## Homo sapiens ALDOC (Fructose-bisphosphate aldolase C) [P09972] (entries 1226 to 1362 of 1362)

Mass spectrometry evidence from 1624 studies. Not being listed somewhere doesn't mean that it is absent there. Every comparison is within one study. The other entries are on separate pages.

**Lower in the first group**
human GSC456 glioblastoma stem cells; YRDC knockdown vs control knockdown, both in high threonine medium: 1.6-fold (n=4)
human HCT116 colorectal cancer cells; BRG1 knockout after 8 months vs early time point: 1.6-fold (n=2)
human HEK293 cells; COX6B1 knockout vs wild type: 1.6-fold (n=3)
human HEK293 cells; ATP5F1B knockout vs wild type: 2.5-fold (n=3)
human HEK293 cells; SDHA knockout vs control: 2.2-fold (n=3)
human HEK293T cells; chronic heat stress 39 °C for 1 day vs 37 °C, wild type: 1.8-fold (n=3)
human HEK293T cells; cPDS vs untreated: 1.5-fold (n=5)
human Hep3B hepatoma cells with endogenous PNPLA3 (HiBiT-tagged); PNPLA3-I148M vs wild-type PNPLA3: 1.3-fold (n=8)
hepatic progenitor cells (day 9 of differentiation) derived from human embryonic stem cells; HNF4A DNA-binding domain deletion vs wild type, at day 9: 6.2-fold (n=4)
human HFF-1 foreskin fibroblasts; HCMV infection (72 h) vs mock, in wild-type cells: 1.7-fold (n=4)
human HFFF-TERT fibroblasts; MG132 (from 2 h after infection) vs no MG132, in vaccinia virus infection at 12 h: 1.4-fold (n=3)
human HL-60 clone 15 cells; sodium butyrate (0.5 mM, 5 days) vs undifferentiated: 1.6-fold (n=4)
human HMC3 microglial cells; narciclasine (24 h) vs DMSO: 1.5-fold (n=3)
human HMC3 microglial cells; Torin2 (24 h) vs DMSO: 1.7-fold (n=3)
human Huh7 hepatoma cells; MERS-CoV infection (24 h) vs mock: 1.3-fold (n=3)
human iPSC-derived NGN2-induced glutamatergic neurons; differentiation time point 10 vs time point 1: 3.6-fold (n=2)
H9 human embryonic stem cells differentiating into induced neurons by NGN2 induction; day 4 vs day 0 of neuronal differentiation: 1.7-fold (n=2)
H9 human embryonic stem cells differentiating into induced neurons by NGN2 induction; day 6 vs day 0 of neuronal differentiation: 2.3-fold (n=2)
H9 human embryonic stem cells differentiating into induced neurons by NGN2 induction; day 8 vs day 0 of neuronal differentiation: 1.8-fold (n=2)
H9 human embryonic stem cells differentiating into induced neurons by NGN2 induction; day 10 vs day 0 of neuronal differentiation: 1.5-fold (n=2)
H9 human embryonic stem cells differentiating into induced neurons by NGN2 induction; day 12 vs day 0 of neuronal differentiation: 1.6-fold (n=2)
human iPSC-derived NGN2-induced glial-free excitatory neurons (igNeurons) differentiated from iPSCs; 9 days of differentiation vs undifferentiated iPSCs: 1.8-fold (n=3)
human iPSC-derived cells carrying doxycycline-inducible NGN2, cultured feeder-free; day 14 of neuronal induction vs undifferentiated iPSCs: 3.3-fold (n=3)
infrarenal abdominal aorta tissue from human adults; aneurysm tissue without thrombus vs control aorta: 2.9-fold (n=5)
laser-microdissected inner epidermis (excluding stratum corneum) of human skin biopsies; lesional vs non-lesional skin of psoriasis patients: 1.6-fold (n=8)
laser-microdissected inner epidermis (excluding stratum corneum) of human skin biopsies; lesional psoriasis skin vs healthy control skin: 2-fold (n=8)
decellularized extracellular matrix deposited by iPSC-derived cardiac fibroblasts; pro-fibrotic conditions (no bFGF, higher seeding density) vs control (bFGF): 2.4-fold (n=3)
human iPSC-derived endothelial cells vs human induced pluripotent stem cells; iPSC-derived endothelial cells (day 21) vs undifferentiated iPSCs: 2.5-fold (n=3)
human induced pluripotent stem cells differentiated into keratinocytes in culture; day 17 of differentiation vs day 0: 2.1-fold (n=5)
human KOLF2.1J iPSCs differentiated into neurons in culture; day 3 of neuronal differentiation vs undifferentiated iPSCs: 1.7-fold (n=5)
human KOLF2.1J iPSCs differentiated into neurons in culture; day 7 of neuronal differentiation vs undifferentiated iPSCs: 2-fold (n=5)
human KOLF2.1J iPSCs differentiated into neurons in culture; day 10 of neuronal differentiation vs undifferentiated iPSCs: 2.2-fold (n=5)
human KOLF2.1J iPSCs differentiated into neurons in culture; day 14 of neuronal differentiation vs undifferentiated iPSCs: 2.3-fold (n=5)
human KOLF2.1J iPSCs differentiated into neurons in culture; day 21 of neuronal differentiation vs undifferentiated iPSCs: 2-fold (n=5)
human iPSC-derived (KOLF2.1J) neurons differentiated for 21 days; HSV-1 (MOI 1, 5 days) vs mock infection: 2.2-fold (n=3)
human Ff-I01 iPSCs differentiated into hepatocyte-like cells in 2D culture; day 4 of differentiation vs day 0 iPSCs: 1.6-fold (n=2)
human Ff-I01 iPSCs differentiated into hepatocyte-like cells in 2D culture; day 7 of differentiation vs day 0 iPSCs: 5.6-fold (n=3)
human Ff-I01 iPSCs differentiated into hepatocyte-like cells in 2D culture; day 9 of differentiation vs day 0 iPSCs: 4.9-fold (n=3)
human Ff-I01 iPSCs differentiated into hepatocyte-like cells in 2D culture; day 11 of differentiation vs day 0 iPSCs: 3.8-fold (n=3)
human Ff-I01 iPSCs differentiated into hepatocyte-like cells in 2D culture; day 13 of differentiation vs day 0 iPSCs: 1.6-fold (n=3)
lysosomes isolated by Lyso-IP from human K562 CRISPRi cells (total lysosomal extract); MYLIP knockdown vs non-targeting control: 2.4-fold (n=3)
human K562 chronic myeloid leukemia cells and their imatinib-resistant derivative ImR; imatinib-resistant ImR vs parental K562, both drug-free: 2.5-fold (n=4)
fresh-frozen tumour tissue from patients with liver or bile duct cancers; hepatocellular carcinoma vs intrahepatic cholangiocarcinoma on normal liver: 3.8-fold (n=6)
formalin-fixed paraffin-embedded liver tissue from patients with hepatocellular carcinoma; lymphocyte-rich hepatocellular carcinoma vs adjacent normal tissue: 1.7-fold (n=13)
immune cell-depleted cell pellets (tumor, hepatocyte and stromal cells) from liver tissue of patients with hepatocellular carcinoma; hepatocellular carcinoma tumor vs adjacent non-tumorous liver: 2-fold (n=29)
human LNCaP prostate cancer cells grown as 3D organoids in matrix; apalutamide-resistant vs parental: 2.8-fold (n=4)
human MCF7 breast cancer cells; long-term estrogen-deprived (LTED) vs parental, both serum-starved and unstimulated: 1.7-fold (n=3)
human MCF7 breast cancer cells; long-term estrogen deprivation vs parental regular medium: 1.6-fold (n=3)
human NB4 promyelocytic leukemia cells differentiated with ATRA for 7 days; SKAP2 knockout vs wild type: 2-fold (n=3)
3D neural stem cell spheroids derived from human SBAD2 iPSCs by neural induction vs human SBAD2 induced pluripotent stem cells; day 21 neural stem cells vs day 0 iPSCs: 2.6-fold (n=5)
human PaTu-8902 pancreatic cancer cells; 500 nM brequinar (7 days) vs DMSO: 1.4-fold (n=3)
right ventricular myocardium of human hearts; HFrEF with right ventricular dysfunction vs non-failing donor hearts: 1.5-fold (n=10)
in vitro differentiated human SGBS adipocytes; 10 µM TBBPA vs DMSO (8 days): 2.3-fold (n=4)
in vitro differentiated human SGBS adipocytes; 10 µM TCBPA vs DMSO (8 days): 2-fold (n=4)
human SH-SY5Y neuroblastoma cells; differentiated vs undifferentiated, wild type: 3.7-fold (n=3)
human SH-SY5Y neuroblastoma cells; heterozygous USP7 knockout vs wild type, undifferentiated: 1.7-fold (n=3)
human SH-SY5Y neuroblastoma cells infected with Trypanosoma cruzi; ST8Sia2 siRNA silencing vs transfection reagent alone, both infected with T. cruzi: 2.4-fold (n=3)
human SH-SY5Y neuroblastoma cells; differentiation for 10 days vs undifferentiated, wild type: 1.7-fold (n=3)
human pluripotent stem cells differentiating into cerebral organoids; 4 days vs 0 min of differentiation: 1.3-fold (n=4)
human TIG-3 diploid fibroblasts; c-Myc overexpression vs immortalized TS cells: 9.1-fold (n=4)
small extracellular vesicles from human triple-negative breast cancer cells; chloroquine vs untreated: 1.4-fold (n=3)
human U251 glioblastoma cells under continuous temozolomide treatment; temozolomide for 6 days vs untreated: 2.2-fold (n=5)
human U251 glioblastoma cells under continuous temozolomide treatment; temozolomide for 10 days vs untreated: 1.6-fold (n=5)
culture supernatant of human U937 cells; TNF plus Smac mimetic plus IDN-6556 (7 h) vs untreated: 1.9-fold (n=4)
human UM-Chor1 chordoma cells expressing Cas9; TBXT-inhibiting DARPin D4 vs control DARPin E3_5, both with non-targeting sgRNA: 1.8-fold (n=3)
human UM-Chor1 chordoma cells expressing Cas9; TBXT-inhibiting DARPin D4 vs control DARPin E3_5, both with IGFBP3 knockout: 1.6-fold (n=3)

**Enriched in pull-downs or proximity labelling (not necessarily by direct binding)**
anti-FLAG pull-downs from human 293 cells transfected with FLAG-AK2 vs anti-FLAG pull-downs from human 293 cells transfected with empty vector; FLAG-AK2 pull-down vs empty vector pull-down, both SDA crosslinked in cells: 2.3-fold (n=3)
streptavidin pull-downs of biotinylated proteins from human HCT116 cells; BioID2-CLUH vs GFP-BioID2: 9.3-fold (n=3)
streptavidin pull-downs of biotinylated proteins from human HEK293 cells; APEX2-CFTR WT pull-down vs non-transfected cells: quantified only in APEX2-CFTR WT (n=3)
APEX2 proximity-labelling streptavidin pull-downs from human HEK293 Flp-In T-REx cells; APEX2-ULK1 vs APEX2 alone, both with FIP200 siRNA: 3-fold (n=3)
human 293T cells expressing APEX2 alone or APEX2-tagged ER exit site components; APEX2-SEC13 vs APEX2 alone, in parental cells: quantified only in PAR SEC13 (n=4)
human 293T cells expressing APEX2 alone or APEX2-tagged ER exit site components; APEX2-SEC13 vs APEX2 alone, in TECPR2 mutant cells: quantified only in MUT SEC13 (n=4)
human 293T cells expressing APEX2 alone or APEX2-tagged ER exit site components; APEX2-SEC16A vs APEX2 alone, in TECPR2 mutant cells: quantified only in MUT SEC16A (n=4)
human 293T cells expressing APEX2 alone or APEX2-tagged ER exit site components; APEX2-SEC31A vs APEX2 alone, in TECPR2 mutant cells: quantified only in MUT SEC31A (n=4)
lysosome immunoprecipitations from human 293T cells expressing tagged TMEM192; TMEM192-3xHA vs TMEM192-2xFLAG IP, in TECPR2 mutant cells: 2.5-fold (n=4)
streptavidin pull-downs of biotinylated proteins from human HEK293T cells; split TurboID tau repeat domain proximity labeling vs mock transfection: quantified only in split TurboID TauRD (n=6)
anti-p53 (DO1) RIME pull-downs from nuclei of human HepG2 cells; p53 pull-down vs IgG control, in starvation medium: 2.8-fold (n=3)
streptavidin pull-downs from human U87MG glioma cells; surface-biotinylated capture vs control capture, hypoxia: quantified only in Surface hypoxia (n=3)

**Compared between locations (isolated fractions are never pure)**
Homo sapiens A549 cells; late vs early endosomes, infected without amphotericin B: 2.1-fold higher (n=3)
Homo sapiens; primary adipocytes vs stromal vascular fraction: 16-fold higher (n=7)
extracellular vesicles isolated by density gradient from postmortem brain tissue of individuals with Alzheimer's disease; density fraction 4 (endo-lysosomal-enriched EVs) vs fraction 1 (plasma membrane-enriched EVs): 2.1-fold lower (n=8)
extracellular vesicles isolated by density gradient from postmortem brain tissue of individuals with Alzheimer's disease; density fraction 8 vs fraction 1: 2.1-fold lower (n=5)
archival FFPE triple-negative breast cancer tissue, laser-microdissected cellular neighborhoods; immune-enriched vs tumor-enriched cellular neighborhood: 7-fold higher (n=4)
Homo sapiens CD4+ T cells; nucleus vs cytosol, resting cells: 4.3-fold lower (n=3)
Homo sapiens CD4+ T cells; membrane/organelle fraction vs cytosol, resting cells: 3.3-fold lower (n=3)
cortical brain tissue of healthy adult humans; isolated cerebral vessels vs bulk cortical tissue: 22-fold lower (n=4)
Homo sapiens cultured cells; nucleus vs cytoplasm in mock-infected cells: 4.3-fold lower (n=4)
conditioned medium of human DiFi colorectal cancer cells; exomeres vs extracellular vesicle pellet, 2D culture: 14-fold higher (n=3)
conditioned medium of human DiFi colorectal cancer cells; supermeres vs extracellular vesicle pellet, 2D culture: 10-fold higher (n=3)
conditioned medium of human DiFi colorectal cancer cells; exomeres vs extracellular vesicle pellet, 3D culture: 2.5-fold higher (n=3)
conditioned medium of human DiFi colorectal cancer cells grown in a 3D hollow-fiber bioreactor; non-vesicular fraction vs small EVs: quantified only in Small EVs (n=4)
Homo sapiens; embryonic stem cells vs foreskin fibroblasts: 2-fold higher (n=3)
laser-capture microdissected formalin-fixed lung tissue from humans; fibroblastic foci vs IPF alveoli: 3.4-fold higher (n=12)
Homo sapiens; fibroblasts vs iPSCs: 2.5-fold lower (n=3)
Homo sapiens; tumor cell regions vs cancer-associated fibroblast regions: 1.6-fold lower (n=3)
Homo sapiens; HCT116 vs HCT15 cells, both with BSA vehicle: 1.6-fold higher (n=6)
Homo sapiens HEK293F cells; nuclear fraction vs cytoplasmic fraction: 4.2-fold lower (n=4)
human HEK293T cells expressing cleavable epitope-tagged REEP5; microsomes vs cell lysate: 1.3-fold lower (n=3)
Homo sapiens; hepatic stellate cells vs hepatocytes: 4.9-fold lower (n=3)
Homo sapiens; HT-29 cells vs iPSCs: 3.5-fold lower (n=3)
Homo sapiens; HUVECs vs iPSCs: 16-fold lower (n=3)
Homo sapiens; hiPS cells vs HEK293 cells, both carrying inducible KRAB-dCas9: 3.5-fold higher (n=3)
Homo sapiens iPSC-derived cortical neurons; neurites vs somata, wild-type ZNF804A: 1.7-fold higher (n=5)
Homo sapiens; KURAMOCHI vs NIHOVCAR3 cells: 3.8-fold higher (n=6)
sorted cells of the IDH1-mutant astrocytoma-derived line LGG275 after growth factor withdrawal; CD44-negative GLAST-negative oligodendrocyte-like cells vs CD44-positive GLAST-positive astrocyte-like cells: 2.2-fold lower (n=3)
Homo sapiens; liver sinusoidal endothelial cells vs hepatocytes: 5.8-fold lower (n=3)
Homo sapiens; low-density vs normal-density neutrophils, both from G-CSF-treated donors: 1.8-fold lower (n=6)
Homo sapiens; MCF-7 vs HEK293 cells: 3.4-fold higher (n=3)
serum-free conditioned medium of human MRC5 lung fibroblasts; extracellular vesicle fraction vs soluble factor fraction: 5.3-fold lower (n=5)
human neural stem cells; nucleus vs whole cell input: 2.7-fold lower (n=4)
human neural stem cells; nucleus vs cytosol: 2.9-fold lower (n=4)
Homo sapiens; ductal organoids vs exocrine tissue: 6.2-fold higher (n=2)
Homo sapiens; islets vs exocrine tissue, non-pregnant: 2.7-fold higher (n=6)
Homo sapiens; stroma vs tumor epithelium: 1.6-fold higher (n=15)
Homo sapiens; red blood cells vs dermal interstitial fluid: quantified only in red blood cells (n=5)
Homo sapiens; RKO cells vs iPSCs: 4.5-fold lower (n=3)
Homo sapiens; SCC-25 cells vs HSC-6 cells: 1.7-fold lower (n=3)
Homo sapiens skeletal muscle; type II vs type I fibers, before training: 1.9-fold higher (n=12)
Homo sapiens skeletal muscle fibers; fast-twitch vs slow-twitch fibers, before training: 2.1-fold higher (n=5)
Homo sapiens; skull vs pelvis: 1.7-fold higher (n=15)
formalin-fixed paraffin-embedded mid-gestation human fetal brain tissue (14-16 gestational weeks); spinal cord vs cerebral cortex: 30-fold higher (n=6)
Homo sapiens; subacromial bursa vs supraspinatus tendon: 1.5-fold lower (n=7)
human SW480 colorectal cancer cells; small extracellular vesicles vs cell lysate: 4-fold higher (n=3)
human SW480 colorectal cancer cells; large extracellular vesicles vs cell lysate: 4.9-fold higher (n=3)
human SW480 colorectal cancer cells; small membrane-bound remnants vs cell lysate: 3.3-fold higher (n=3)
human SW620 colorectal cancer cells; small extracellular vesicles vs cell lysate: 3-fold higher (n=3)
human SW620 colorectal cancer cells; large extracellular vesicles vs cell lysate: 4.5-fold higher (n=3)
human SW620 colorectal cancer cells; small membrane-bound remnants vs cell lysate: 2.8-fold higher (n=3)
Homo sapiens; fibroblast-like synoviocytes vs mesenchymal stromal cells: 2-fold higher (n=5)
Homo sapiens trophectoderm stem cells; extruded nanovesicles vs whole cell lysate: 44-fold lower (n=5)
Homo sapiens; visceral vs subcutaneous adipose tissue: 2.4-fold lower (n=32)
Homo sapiens; whole adipose tissue vs stromal vascular fraction: 10-fold higher (n=7)
Homo sapiens white matter; purified myelin vs white matter homogenate: 5.8-fold lower (n=2)

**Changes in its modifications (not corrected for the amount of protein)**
K330 ubiquitylation (GlyGly on lysine) (P09972): left atrial appendage tissue of patients undergoing cardiac valve surgery; atrial fibrillation vs sinus rhythm: 7.7-fold lower (n=3)
K42 acetylation (P09972): human JJN3 multiple myeloma cells; KANSL2 knockout vs wild type: 1.3-fold higher (n=4)
K42 ubiquitylation (GlyGly on lysine) (P09972): left atrial appendage tissue of patients undergoing cardiac valve surgery; atrial fibrillation vs sinus rhythm: 1.9-fold lower (n=3)
Y364 phosphotyrosine (P09972): human TMD8 lymphoma cells expressing BTK; pirtobrutinib vs DMSO in wild-type BTK cells: 1.5-fold higher (n=2)